Liver bile acids in C57BL/6 mice at 14 versus 7 days after birth

Whole livers from suckling C57BL/6J mouse pups were compared at one and two weeks of age, before weaning. Bile acids were measured with a targeted LC-MS/MS kit. Liver bile acids served as a proxy for the bile acid environment of the small intestine, where the microbiota is being established.

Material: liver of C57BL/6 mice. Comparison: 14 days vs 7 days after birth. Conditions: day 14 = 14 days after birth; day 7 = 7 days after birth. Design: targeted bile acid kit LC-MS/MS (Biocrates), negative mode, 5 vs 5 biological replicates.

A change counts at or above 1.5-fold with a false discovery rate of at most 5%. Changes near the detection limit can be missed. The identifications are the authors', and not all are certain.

Of 16 compounds compared, none was higher and 2 lower in “day 14” than in “day 7”.

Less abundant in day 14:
Compound	Fold change	Same direction in	q
Hyodeoxycholic acid	3.1×	5/5	0.003

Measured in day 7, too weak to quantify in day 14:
Name	Replicates detected
Ursodeoxycholic acid	4/5

Hyodeoxycholic acid is lower at day 14, and ursodeoxycholic acid was not detected at day 14 although it was measurable at day 7.